Title: Clta (Clathrin light chain) in Cricetulus griseus

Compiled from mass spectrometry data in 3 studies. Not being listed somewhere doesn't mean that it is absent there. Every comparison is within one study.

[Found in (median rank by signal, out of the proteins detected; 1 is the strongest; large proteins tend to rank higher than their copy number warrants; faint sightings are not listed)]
CHO-K1 cells; #360 of 820 (2 studies, 310 to 420)
CHO cells; #530 of 1100 (1 study)

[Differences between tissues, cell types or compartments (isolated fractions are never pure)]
Cricetulus griseus CHO-K1 cells | small extracellular vesicles vs soluble host cell protein, late death phase | quantified only in EV late death (n=2)